Chlamydomonas reinhardtii CHLRE_12g528700v5 – Uncharacterized protein

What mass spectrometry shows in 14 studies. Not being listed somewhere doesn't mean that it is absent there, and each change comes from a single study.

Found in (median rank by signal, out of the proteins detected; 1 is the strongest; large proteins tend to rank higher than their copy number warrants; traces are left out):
  cultured cells: #830 of 2600 (13 studies, middle half 760 to 1100)

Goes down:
  Chlamydomonas reinhardtii CC-4349 cells grown photoautotrophically | very low CO2 (24 h) vs high CO2, in wild type | 2-fold (n=6)

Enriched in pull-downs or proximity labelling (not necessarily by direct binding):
  anti-HA pull-downs of plastid ribosomes (uL5c-HA) from Chlamydomonas reinhardtii CC-1690 cells vs anti-HA pull-downs from Chlamydomonas reinhardtii CC-1690 cells without HA-tagged protein | uL5c-HA pull-down vs untagged control, both at 25 °C | 30-fold (n=3)
  anti-HA pull-downs of plastid ribosomes (uL5c-HA) from Chlamydomonas reinhardtii CC-1690 cells vs anti-HA pull-downs from Chlamydomonas reinhardtii CC-1690 cells without HA-tagged protein | uL5c-HA pull-down vs untagged control, both after 15 min at 40 °C | 16-fold (n=3)
  anti-HA pull-downs of plastid ribosomes (uL5c-HA) from Chlamydomonas reinhardtii CC-1690 cells vs anti-HA pull-downs from Chlamydomonas reinhardtii CC-1690 cells without HA-tagged protein | uL5c-HA pull-down vs untagged control, both after 180 min at 40 °C | 180-fold (n=3)